## Proteins of the male wild-type FVB mouse heart (1 to 266 of 3197)

Hearts were taken from male wild-type FVB mice that served as littermate-type controls in a study of Prdm16 haploinsufficiency. PRDM16 is a transcriptional regulator whose loss in humans causes dilated and noncompaction cardiomyopathy. Protein was recovered from the interphase left after lipid extraction of the tissue, digested with trypsin and quantified label-free.

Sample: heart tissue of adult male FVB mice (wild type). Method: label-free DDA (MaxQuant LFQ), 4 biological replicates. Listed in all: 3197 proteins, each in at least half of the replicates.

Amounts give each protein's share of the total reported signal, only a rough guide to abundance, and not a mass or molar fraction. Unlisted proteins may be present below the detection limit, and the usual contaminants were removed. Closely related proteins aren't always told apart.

| rank | gene name | abundance (ppm) |
| --- | --- | --- |
| 1 | Ttn | 68000 |
| 2 | Myh6 | 53000 |
| 3 | Actc1 | 27000 |
| 4 | Atp5f1a | 19000 |
| 5 | Myl3 | 19000 |
| 6 | Atp5f1b | 17000 |
| 7 | Hadha | 16000 |
| 8 | Aco2 | 15000 |
| 9 | Mdh2 | 14000 |
| 10 | Slc25a4 | 12000 |
| 11 | Idh2 | 11000 |
| 12 | Hadhb | 11000 |
| 13 | Mybpc3 | 10000 |
| 14 | Got2 | 8000 |
| 15 | Actn2 | 8000 |
| 16 | Myl2 | 7800 |
| 17 | Cs | 7700 |
| 18 | Ogdh | 7600 |
| 19 | Acadm | 7600 |
| 20 | Acat1 | 7400 |
| 21 | Atp5pd | 7200 |
| 22 | Hba-a1 | 7200 |
| 23 | Tpm1 | 7000 |
| 24 | Fabp3 | 6900 |
| 25 | Ckmt2 | 6700 |
| 26 | Atp2a2 | 6600 |
| 27 | Myom2 | 5600 |
| 28 | Etfb | 5500 |
| 29 | Acadl | 5500 |
| 30 | Des | 5300 |
| 31 | Etfa | 5300 |
| 32 | Alb | 5200 |
| 33 | Nnt | 5200 |
| 34 | Hbb-b2 | 5000 |
| 35 | Uqcrc1 | 4900 |
| 36 | Acaa2 | 4800 |
| 37 | Ldb3 | 4700 |
| 38 | Tnnc1 | 4600 |
| 39 | Mtco2 | 4400 |
| 40 | Ndufs1 | 4400 |
| 41 | Acadvl | 4300 |
| 42 | Uqcrfs1 | 4300 |
| 43 | Acsl1 | 4300 |
| 44 | Hspd1 | 4300 |
| 45 | Dsp | 4200 |
| 46 | Eci1 | 4100 |
| 47 | Myom1 | 4100 |
| 48 | Cryab | 3900 |
| 49 | Decr1 | 3800 |
| 50 | Atp5po | 3700 |
| 51 | Srl | 3700 |
| 52 | Dld | 3500 |
| 53 | Pygm | 3500 |
| 54 | Hspa8 | 3500 |
| 55 | Sptan1 | 3400 |
| 56 | Fh | 3400 |
| 57 | Atp5mf | 3400 |
| 58 | Immt | 3300 |
| 59 | Sdhb | 3300 |
| 60 | Ldhb | 3200 |
| 61 | Myoz2 | 3200 |
| 62 | Prdx5 | 3100 |
| 63 | Got1 | 3100 |
| 64 | Cox4i1 | 3100 |
| 65 | Cycs | 3100 |
| 66 | Dlat | 3100 |
| 67 | Aldoa | 3100 |
| 68 | Mb | 3100 |
| 69 | Sucla2 | 3000 |
| 70 | Crat | 3000 |
| 71 | Myh4 | 3000 |
| 72 | Etfdh | 2900 |
| 73 | Tnnt2 | 2900 |
| 74 | Eno3 | 2900 |
| 75 | Ak1 | 2800 |
| 76 | Flnc | 2800 |
| 77 | Ckm | 2800 |
| 78 | Uqcrb | 2700 |
| 79 | Tufm | 2700 |
| 80 | Vdac1 | 2700 |
| 81 | Pkm | 2700 |
| 82 | H2az2/H2az1 | 2700 |
| 83 | Cyc1 | 2600 |
| 84 | Pgk1 | 2600 |
| 85 | Mdh1 | 2600 |
| 86 | Plec | 2600 |
| 87 | Ndufv1 | 2600 |
| 88 | Hbb-b1 | 2600 |
| 89 | Ndufa8 | 2600 |
| 90 | Vcl | 2500 |
| 91 | Hspa9 | 2500 |
| 92 | Ryr2 | 2500 |
| 93 | Lama2 | 2400 |
| 94 | Myh3 | 2400 |
| 95 | Acads | 2400 |
| 96 | Eef1a2 | 2400 |
| 97 | Nebl | 2300 |
| 98 | Atp5pb | 2300 |
| 99 | Ndrg2 | 2300 |
| 100 | Atp5f1c | 2300 |
| 101 | Fhl2 | 2200 |
| 102 | Cox6c | 2200 |
| 103 | Uqcrq | 2200 |
| 104 | Idh3a | 2100 |
| 105 | Sdha | 2100 |
| 106 | Hspg2 | 2100 |
| 107 | Cox6b1 | 2100 |
| 108 | Ndufs3 | 2000 |
| 109 | Echs1 | 2000 |
| 110 | Hsp90ab1 | 2000 |
| 111 | Ndufa10 | 2000 |
| 112 | Pdha1 | 2000 |
| 113 | Ldha | 2000 |
| 114 | H4c1 | 1900 |
| 115 | Sptbn1 | 1900 |
| 116 | Dlst | 1900 |
| 117 | Ivd | 1900 |
| 118 | Hsd17b10 | 1800 |
| 119 | Tuba1b | 1800 |
| 120 | Eef2 | 1800 |
| 121 | Ndufs2 | 1800 |
| 122 | Cpt1b | 1800 |
| 123 | Lamc1 | 1800 |
| 124 | Gapdh | 1700 |
| 125 | Naca | 1700 |
| 126 | Idh3b | 1700 |
| 127 | Atp5f1d | 1700 |
| 128 | Gm20425 | 1700 |
| 129 | Hist1h2bp/H2bc12/H2bc4/… | 1700 |
| 130 | Pdhb | 1700 |
| 131 | Atp1a1 | 1700 |
| 132 | Obscn | 1700 |
| 133 | Tnni3 | 1700 |
| 134 | Uqcrc2 | 1700 |
| 135 | Gstm2 | 1600 |
| 136 | Gatd3 | 1600 |
| 137 | Cpt2 | 1600 |
| 138 | Sod2 | 1600 |
| 139 | Dmd | 1600 |
| 140 | Nid1 | 1600 |
| 141 | Cox5a | 1600 |
| 142 | Ahnak | 1500 |
| 143 | Fbn1 | 1500 |
| 144 | Ndufs6 | 1500 |
| 145 | Col6a3 | 1500 |
| 146 | Tpi1 | 1500 |
| 147 | Pdlim5 | 1500 |
| 148 | Vim | 1500 |
| 149 | Pygb | 1500 |
| 150 | Nme2 | 1500 |
| 151 | Aldh6a1 | 1500 |
| 152 | Slc25a5 | 1400 |
| 153 | Nipsnap2 | 1400 |
| 154 | Serpina1c/Serpina1a | 1400 |
| 155 | Lamb1 | 1400 |
| 156 | Ndufa13 | 1400 |
| 157 | Hspe1 | 1300 |
| 158 | Serpina3k | 1300 |
| 159 | Oxct1 | 1300 |
| 160 | Hadh | 1300 |
| 161 | Pgm1 | 1300 |
| 162 | Vdac2 | 1200 |
| 163 | Ehd4 | 1200 |
| 164 | Ndufa12 | 1200 |
| 165 | Suclg1 | 1200 |
| 166 | Acot13 | 1200 |
| 167 | Tubb4b | 1200 |
| 168 | Ehd2 | 1200 |
| 169 | Slc25a13 | 1200 |
| 170 | Myh7 | 1200 |
| 171 | S100a1 | 1200 |
| 172 | Lamb2 | 1100 |
| 173 | Hibadh | 1100 |
| 174 | Ndufc2 | 1100 |
| 175 | Tpm3 | 1100 |
| 176 | H1-3 | 1100 |
| 177 | Ndufs4 | 1100 |
| 178 | Atp1b1 | 1100 |
| 179 | Gpi | 1100 |
| 180 | Pfkm | 1100 |
| 181 | Pkp2 | 1100 |
| 182 | Sorbs2 | 1100 |
| 183 | Eno1 | 1100 |
| 184 | Slc25a12 | 1100 |
| 185 | Dync1h1 | 1100 |
| 186 | Ndufb3 | 1000 |
| 187 | Pgam2 | 1000 |
| 188 | Acot2 | 1000 |
| 189 | Ndufv2 | 1000 |
| 190 | Fabp4 | 990 |
| 191 | Lmna | 990 |
| 192 | Ndufb4 | 970 |
| 193 | Cd36 | 970 |
| 194 | Hspb1 | 970 |
| 195 | Atp5pf | 960 |
| 196 | Pdhx | 960 |
| 197 | Aifm1 | 960 |
| 198 | Ephx2 | 960 |
| 199 | Pcca | 960 |
| 200 | Apoa1 | 950 |
| 201 | Jup | 950 |
| 202 | Ndufb10 | 950 |
| 203 | Crip2 | 940 |
| 204 | Ndufb1 | 940 |
| 205 | Aldh2 | 930 |
| 206 | Acss1 | 930 |
| 207 | Mpc2 | 930 |
| 208 | Vcp | 920 |
| 209 | Phb1 | 920 |
| 210 | Atp5me | 900 |
| 211 | Prdx1 | 900 |
| 212 | Trim72 | 880 |
| 213 | Ppia | 880 |
| 214 | Ndufb8 | 880 |
| 215 | Ndufs8 | 880 |
| 216 | Fth1 | 870 |
| 217 | Ndufs5 | 870 |
| 218 | Chchd3 | 870 |
| 219 | Actg1 | 860 |
| 220 | Coq8a | 860 |
| 221 | Ech1 | 850 |
| 222 | Ndufa9 | 840 |
| 223 | Ogdhl | 840 |
| 224 | Anxa6 | 830 |
| 225 | Tln1 | 830 |
| 226 | Sorbs1 | 830 |
| 227 | Hspa5 | 820 |
| 228 | Pdia3 | 810 |
| 229 | Ndufb9 | 810 |
| 230 | Casq2 | 790 |
| 231 | Col1a1 | 790 |
| 232 | Hspb6 | 780 |
| 233 | Bcat2 | 780 |
| 234 | Idh3g | 770 |
| 235 | Samm50 | 760 |
| 236 | Cox5b | 760 |
| 237 | Ywhae | 750 |
| 238 | Cisd1 | 730 |
| 239 | Bdh1 | 730 |
| 240 | Vwa8 | 730 |
| 241 | Prdx6 | 720 |
| 242 | Psap | 720 |
| 243 | Ppp2r1a | 720 |
| 244 | Col6a1 | 720 |
| 245 | Slc25a3 | 710 |
| 246 | Reep5 | 710 |
| 247 | Ndufab1 | 700 |
| 248 | Tln2 | 700 |
| 249 | Gstm1 | 690 |
| 250 | Phb2 | 690 |
| 251 | H1-4 | 680 |
| 252 | Ndufb7 | 680 |
| 253 | Vdac3 | 670 |
| 254 | Pccb | 660 |
| 255 | Hk2 | 660 |
| 256 | Cavin1 | 660 |
| 257 | Rps27a/Uba52/Ubb/… | 660 |
| 258 | Hsdl2 | 650 |
| 259 | Slc25a11 | 650 |
| 260 | Anxa5 | 650 |
| 261 | Apoa4 | 640 |
| 262 | Anxa2 | 640 |
| 263 | Nampt | 640 |
| 264 | Acad12 | 630 |
| 265 | Eci2 | 620 |
| 266 | Cavin2 | 620 |

Sarcomeric proteins such as titin, cardiac myosin heavy chain Myh6 and cardiac actin lead the list, followed by a dense block of mitochondrial enzymes for fatty-acid oxidation (Hadha, Hadhb, Acadm, Acadl), the TCA cycle and ATP synthase, as expected for an oxidative, fat-burning muscle. Haemoglobin chains and albumin also rank high because the tissue holds blood.